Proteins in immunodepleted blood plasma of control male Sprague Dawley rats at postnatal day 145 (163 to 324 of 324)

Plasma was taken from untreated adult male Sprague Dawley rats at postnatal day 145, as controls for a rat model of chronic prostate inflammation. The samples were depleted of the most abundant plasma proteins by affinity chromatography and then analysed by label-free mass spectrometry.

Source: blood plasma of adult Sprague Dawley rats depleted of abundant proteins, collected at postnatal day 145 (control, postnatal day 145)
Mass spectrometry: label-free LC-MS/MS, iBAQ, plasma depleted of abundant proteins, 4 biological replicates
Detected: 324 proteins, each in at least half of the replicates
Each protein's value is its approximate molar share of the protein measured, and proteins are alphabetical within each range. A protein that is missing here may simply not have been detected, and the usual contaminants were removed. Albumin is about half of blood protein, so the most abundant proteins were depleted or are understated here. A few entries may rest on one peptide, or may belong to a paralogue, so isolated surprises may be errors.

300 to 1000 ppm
{"gene": "Acta1", "protein_id": "P68136", "name": "Actin, alpha skeletal muscle"}
{"gene": "Agt", "protein_id": "P01015", "name": "Angiotensinogen"}
{"gene": "Alpl", "protein_id": "P08289", "name": "Alkaline phosphatase, tissue-nonspecific isozyme"}
{"gene": "Alpl", "protein_id": "A0A0G2K0X8", "name": "Alkaline phosphatase"}
{"gene": "Apcs", "protein_id": "P23680", "name": "Serum amyloid P-component"}
{"gene": "Crp", "protein_id": "A0A0G2K8V5", "name": "C-reactive protein"}
{"gene": "Fam83h", "protein_id": "D3ZRK0", "name": "Family with sequence similarity 83, member H"}
{"gene": "Fmo4", "protein_id": "Q8K4B7", "name": "Dimethylaniline monooxygenase [N-oxide-forming] 4"}
{"gene": "Gpx3", "protein_id": "A0A0G2K531", "name": "Glutathione peroxidase"}
{"gene": "Ighm", "protein_id": "F1LN61", "name": "Immunoglobulin heavy constant mu"}
{"gene": "Il1rap", "protein_id": "Q4V8K9", "name": "Il1rap protein"}
{"gene": "Kngk", "protein_id": "O09016", "name": "K-kininogen"}
{"gene": "LOC498793", "protein_id": "Q498S9", "name": "LOC498793 protein"}
{"gene": "Lsm4", "protein_id": "D4A2C6", "name": "U6 snRNA-associated Sm-like protein LSm4"}
{"gene": "Mtmr6", "protein_id": "A0A0G2JXT6", "name": "Phosphatidylinositol-3,5-bisphosphate 3-phosphatase MTMR6"}
{"gene": "P20759", "protein_id": "P20759", "name": "Ig gamma-1 chain C region"}
{"gene": "Rbp4", "protein_id": "P04916", "name": "Retinol-binding protein 4"}
{"gene": "RGD1306474", "protein_id": "D4A0W2", "name": "Lysozyme f1"}
{"gene": "sap", "protein_id": "H6X321", "name": "Pentaxin"}
{"gene": "Serpina4", "protein_id": "P97569", "name": "Kallistatin"}
{"gene": "Serpina6", "protein_id": "P31211", "name": "Corticosteroid-binding globulin"}
{"gene": "Serpina7", "protein_id": "A0A1W2Q6F2", "name": "Thyroxine-binding globulin"}
{"gene": "Tbx19", "protein_id": "D3Z977", "name": "T-box 19 (Predicted)"}
{"gene": "Tex22", "protein_id": "D3ZKV6", "name": "Testis expressed 22"}
{"gene": "Tpm4", "protein_id": "A0A0G2K2G8", "name": "Tropomyosin alpha-4 chain"}
{"gene": "Vtn", "protein_id": "Q62905", "name": "Vitronectin"}

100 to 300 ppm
{"gene_name": "A0A0G2K099", "protein_id": "A0A0G2K099", "protein_name": "Uncharacterized protein"}
{"gene_name": "A0A0G2K6U2", "protein_id": "A0A0G2K6U2", "protein_name": "Uncharacterized protein"}
{"gene_name": "Adib", "protein_id": "A0A3B0IYY4", "protein_name": "Adiponectin b"}
{"gene_name": "Ambp", "protein_id": "Q64240", "protein_name": "Protein AMBP"}
{"gene_name": "Aplp2", "protein_id": "M0RDX2", "protein_name": "Amyloid-like protein 2"}
{"gene_name": "Apob", "protein_id": "F1M6Z1", "protein_name": "Apolipoprotein B-100"}
{"gene_name": "Apom", "protein_id": "P14630", "protein_name": "Apolipoprotein M"}
{"gene_name": "Atp5f1a", "protein_id": "P15999", "protein_name": "ATP synthase F(1) complex subunit alpha, mitochondrial"}
{"gene_name": "B2m", "protein_id": "P07151", "protein_name": "Beta-2-microglobulin"}
{"gene_name": "C1qb", "protein_id": "G3V7N9", "protein_name": "Adiponectin a"}
{"gene_name": "C1qc", "protein_id": "A0A0H2UHK1", "protein_name": "Complement C1q subcomponent subunit C"}
{"gene_name": "C1qc", "protein_id": "P31722", "protein_name": "Complement C1q subcomponent subunit C"}
{"gene_name": "C1r", "protein_id": "Q4G030", "protein_name": "C1r protein"}
{"gene_name": "C8g", "protein_id": "D3ZPI8", "protein_name": "Complement C8 gamma chain"}
{"gene_name": "C9", "protein_id": "Q62930", "protein_name": "Complement component C9"}
{"gene_name": "Ces1d", "protein_id": "A0A0G2JY66", "protein_name": "Carboxylic ester hydrolase"}
{"gene_name": "Ces1d", "protein_id": "A0A0G2K3Z4", "protein_name": "Carboxylic ester hydrolase"}
{"gene_name": "Cfhr1", "protein_id": "Q5I0M3", "protein_name": "Complement component factor h-like 1"}
{"gene_name": "Ecm1", "protein_id": "Q62894", "protein_name": "Extracellular matrix protein 1"}
{"gene_name": "F12", "protein_id": "D3ZTE0", "protein_name": "Coagulation factor XII"}
{"gene_name": "F2", "protein_id": "P18292", "protein_name": "Prothrombin"}
{"gene_name": "F5", "protein_id": "A0A0G2K3W2", "protein_name": "Coagulation factor V"}
{"gene_name": "F5", "protein_id": "A0A0G2JXI1", "protein_name": "Coagulation factor V"}
{"gene_name": "Fn1", "protein_id": "F1LST1", "protein_name": "Fibronectin"}
{"gene_name": "Hba-a2", "protein_id": "A0A0G2JSV6", "protein_name": "Globin c2"}
{"gene_name": "Hba1", "protein_id": "P01946", "protein_name": "Hemoglobin subunit alpha-1/2"}
{"gene_name": "Igh-1a", "protein_id": "P20761", "protein_name": "Ig gamma-2B chain C region"}
{"gene_name": "LOC100361907", "protein_id": "Q5FVP9", "protein_name": "Cfh protein"}
{"gene_name": "LOC103694226", "protein_id": "J7PDL5", "protein_name": "Interferon-gamma-inducible GTPase Ifgga2 protein"}
{"gene_name": "LOC299567", "protein_id": "Q5I0H8", "protein_name": "LOC299567 protein"}
{"gene_name": "Meltf", "protein_id": "D4ADK7", "protein_name": "Antigen p97 (Melanoma associated) identified by monoclonal antibodies 133.2 and 96.5 (Predicted)"}
{"gene_name": "Mmp1", "protein_id": "B5DFD5", "protein_name": "Interstitial collagenase"}
{"gene_name": "Mup4-ps8", "protein_id": "A0A096MKC6", "protein_name": "Lipocln_cytosolic_FA-bd_dom domain-containing protein"}
{"gene_name": "Pon1", "protein_id": "P55159", "protein_name": "Serum paraoxonase/arylesterase 1"}
{"gene_name": "Q63050", "protein_id": "Q63050", "protein_name": "Rat apolipoprotein B PI"}
{"gene_name": "Q99NC6", "protein_id": "Q99NC6", "protein_name": "Beta-actin FE-3"}
{"gene_name": "RGD1309362", "protein_id": "Q4V797", "protein_name": "Interferon-gamma-inducible GTPase Ifgga1 protein"}
{"gene_name": "Scin", "protein_id": "E9PU64", "protein_name": "Scinderin"}
{"gene_name": "Serpind1", "protein_id": "Q64268", "protein_name": "Heparin cofactor 2"}
{"gene_name": "Serping1", "protein_id": "Q6P734", "protein_name": "Plasma protease C1 inhibitor"}
{"gene_name": "Slco1a6", "protein_id": "Q9QYE2", "protein_name": "Solute carrier organic anion transporter family member 1A6"}
{"gene_name": "Uty", "protein_id": "C9WPN3", "protein_name": "[histone H3]-trimethyl-L-lysine(27) demethylase"}

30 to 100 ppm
{"gene_or_accession": "A1Z0K8", "accession": "A1Z0K8", "description": "Beta-actin"}
{"gene_or_accession": "Adic", "accession": "A0A3B0J380", "description": "Adiponectin c"}
{"gene_or_accession": "Atp2c2", "accession": "M0RAF9", "description": "Calcium-transporting ATPase"}
{"gene_or_accession": "Atp2c2", "accession": "A0A0G2JZ57", "description": "Calcium-transporting ATPase"}
{"gene_or_accession": "C1qa", "accession": "P31720", "description": "Complement C1q subcomponent subunit A"}
{"gene_or_accession": "C1s", "accession": "Q6P6T1", "description": "Complement C1s subcomponent"}
{"gene_or_accession": "C2", "accession": "Q8CIP8", "description": "Complement component C2"}
{"gene_or_accession": "C5", "accession": "P08650", "description": "Complement C5"}
{"gene_or_accession": "C6", "accession": "Q811M5", "description": "Complement component C6"}
{"gene_or_accession": "C8a", "accession": "D3ZWD6", "description": "Complement C8 alpha chain"}
{"gene_or_accession": "C8b", "accession": "P55314", "description": "Complement component C8 beta chain"}
{"gene_or_accession": "Ccdc184", "accession": "Q4V8F1", "description": "Coiled-coil domain-containing protein 184"}
{"gene_or_accession": "Ces1e", "accession": "Q63108", "description": "Carboxylesterase 1E"}
{"gene_or_accession": "Ces1f", "accession": "F1LLV6", "description": "Carboxylic ester hydrolase"}
{"gene_or_accession": "Ces1f", "accession": "M0R7R1", "description": "Carboxylic ester hydrolase"}
{"gene_or_accession": "Cfd", "accession": "P32038", "description": "Complement factor D"}
{"gene_or_accession": "Cfhr4", "accession": "G3V7P5", "description": "Complement factor H-related 4"}
{"gene_or_accession": "Cpb2", "accession": "Q9EQV9", "description": "Carboxypeptidase B2"}
{"gene_or_accession": "Cpn1", "accession": "Q9EQV8", "description": "Carboxypeptidase N catalytic chain"}
{"gene_or_accession": "Cpq", "accession": "Q6IRK9", "description": "Carboxypeptidase Q"}
{"gene_or_accession": "Ctr9", "accession": "G3V897", "description": "CTR9 homolog, Paf1/RNA polymerase II complex component"}
{"gene_or_accession": "F13a1", "accession": "O08619", "description": "Coagulation factor XIII A chain"}
{"gene_or_accession": "Fcmr", "accession": "Q5M871", "description": "Immunoglobulin mu Fc receptor"}
{"gene_or_accession": "Get4", "accession": "F1LXF5", "description": "Guided entry of tail-anchored proteins factor 4"}
{"gene_or_accession": "GHR", "accession": "H6AC53", "description": "Growth hormone receptor splice variant D56"}
{"gene_or_accession": "Gpld1", "accession": "G3V8B1", "description": "Glycosylphosphatidylinositol specific phospholipase D1, isoform CRA_a"}
{"gene_or_accession": "Gsto1", "accession": "A0A096MJ04", "description": "Glutathione S-transferase omega 1, isoform CRA_a"}
{"gene_or_accession": "Gsto1", "accession": "Q9Z339", "description": "Glutathione S-transferase omega-1"}
{"gene_or_accession": "Hbb", "accession": "P02091", "description": "Hemoglobin subunit beta-1"}
{"gene_or_accession": "Hbb", "accession": "A0A0G2JSW3", "description": "Globin a4"}
{"gene_or_accession": "Icoslg", "accession": "F1LVL2", "description": "Inducible T-cell co-stimulator ligand"}
{"gene_or_accession": "Igfbp5", "accession": "A0A0G2JVW1", "description": "Insulin-like growth factor-binding protein 5"}
{"gene_or_accession": "Igfbp5", "accession": "P24594", "description": "Insulin-like growth factor-binding protein 5"}
{"gene_or_accession": "Igh-6", "accession": "Q4QQW0", "description": "Igh-6 protein"}
{"gene_or_accession": "Klkb1", "accession": "Q5FVS2", "description": "Kallikrein B, plasma 1"}
{"gene_or_accession": "Klkb1", "accession": "P14272", "description": "Plasma kallikrein"}
{"gene_or_accession": "Krt18", "accession": "Q5BJY9", "description": "Keratin, type I cytoskeletal 18"}
{"gene_or_accession": "LC11", "accession": "P97903", "description": "Alpha-2u globulin"}
{"gene_or_accession": "LOC259244", "accession": "F7FIH7", "description": "Alpha-2u globulin PGCL3"}
{"gene_or_accession": "LOC298109", "accession": "Q8K1Q6", "description": "Alpha-2u globulin PGCL2"}
{"gene_or_accession": "LOC298111", "accession": "Q8K1Q7", "description": "Alpha2u globulin"}
{"gene_or_accession": "LOC360919", "accession": "F7FAY5", "description": "Similar to alpha-fetoprotein"}
{"gene_or_accession": "LOC501233", "accession": "F1LQJ4", "description": "Carboxylesterase 1F"}
{"gene_or_accession": "Mup4", "accession": "F8WFF8", "description": "Major urinary protein 4"}
{"gene_or_accession": "Mup5", "accession": "F1LQM1", "description": "Lipocln_cytosolic_FA-bd_dom domain-containing protein"}
{"gene_or_accession": "Mup5", "accession": "M0R620", "description": "Lipocln_cytosolic_FA-bd_dom domain-containing protein"}
{"gene_or_accession": "Myo18b", "accession": "M0R6Z9", "description": "Myosin XVIIIb"}
{"gene_or_accession": "P02761", "accession": "P02761", "description": "Major urinary protein"}
{"gene_or_accession": "Pgls", "accession": "P85971", "description": "6-phosphogluconolactonase"}
{"gene_or_accession": "Pglyrp2", "accession": "M0R485", "description": "Peptidoglycan recognition protein 2"}
{"gene_or_accession": "Pros1", "accession": "P53813", "description": "Vitamin K-dependent protein S"}
{"gene_or_accession": "Proz", "accession": "G3V8K8", "description": "Protein Z, vitamin K-dependent plasma glycoprotein"}
{"gene_or_accession": "Prr32", "accession": "M0R6K3", "description": "Proline-rich 32"}
{"gene_or_accession": "Q63010", "accession": "Q63010", "description": "Liver carboxylesterase B-1"}
{"gene_or_accession": "Q63109", "accession": "Q63109", "description": "Coagulation factor X"}
{"gene_or_accession": "Q63220", "accession": "Q63220", "description": "Alpha 2u-globulin"}
{"gene_or_accession": "Q6TXE2", "accession": "Q6TXE2", "description": "LINE-1 retrotransposable element ORF1 protein"}
{"gene_or_accession": "Q9JLX9", "accession": "Q9JLX9", "description": "Beta actin"}
{"gene_or_accession": "Q9QWQ2", "accession": "Q9QWQ2", "description": "Rat (wistar) alpha-2u globulin mRNA"}
{"gene_or_accession": "RGD1564614", "accession": "A0A0G2K975", "description": "Similar to complement factor H-related protein"}
{"gene_or_accession": "RGD1566134", "accession": "Q9JJI4", "description": "Alpha-2u globulin"}
{"gene_or_accession": "RGD1566134", "accession": "A0A096MK41", "description": "Similar to alpha-2u globulin PGCL2"}
{"gene_or_accession": "Sacs", "accession": "D4A1D3", "description": "Sacsin molecular chaperone"}
{"gene_or_accession": "Serpinf1", "accession": "Q80ZA3", "description": "Alpha-2 antiplasmin"}
{"gene_or_accession": "Sod3", "accession": "Q08420", "description": "Extracellular superoxide dismutase [Cu-Zn]"}

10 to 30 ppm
{"id": "0 beta-2 globin", "accession": "Q62670"}
{"id": "Bod1l1", "accession": "M0RC54"}
{"id": "C7", "accession": "A0A0G2K7X7"}
{"id": "Cpn2", "accession": "B1H247"}
{"id": "F10", "accession": "Q63207"}
{"id": "Hbb-b1", "accession": "A0A0G2JTW9"}
{"id": "Hbb-b1", "accession": "Q6PDU6"}
{"id": "Heph", "accession": "Q920H8"}
{"id": "Hephl1", "accession": "A0A0G2K8Q3"}
{"id": "Igfbp3", "accession": "A0A0G2K4Q9"}
{"id": "Inhca", "accession": "Q6QI47"}
{"id": "LOC103694855", "accession": "Q62669"}
{"id": "P11517", "accession": "P11517"}
{"id": "P20762", "accession": "P20762"}
{"id": "Pnpt1", "accession": "B1H2A4"}
{"id": "Q63011", "accession": "Q63011"}
{"id": "Q9JJI0", "accession": "Q9JJI0"}
{"id": "RGD1310507", "accession": "A0A0G2K896"}
{"id": "Serpina10", "accession": "Q62975"}
{"id": "Trank1", "accession": "D3ZSG2"}
{"id": "Vwa3a", "accession": "F1M1K0"}

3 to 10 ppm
{"gene_or_accession": "Hivep3", "protein_id": "D3ZRB5"}
{"gene_or_accession": "Lifr", "protein_id": "G3V7K2"}
{"gene_or_accession": "Mgam", "protein_id": "D3ZTX4"}
{"gene_or_accession": "Q5D178", "protein_id": "Q5D178"}
{"gene_or_accession": "Q63025", "protein_id": "Q63025"}
{"gene_or_accession": "Vnn3", "protein_id": "D4A183"}
{"gene_or_accession": "Vwf", "protein_id": "F1M957"}
{"gene_or_accession": "Zfp831", "protein_id": "D3ZT27"}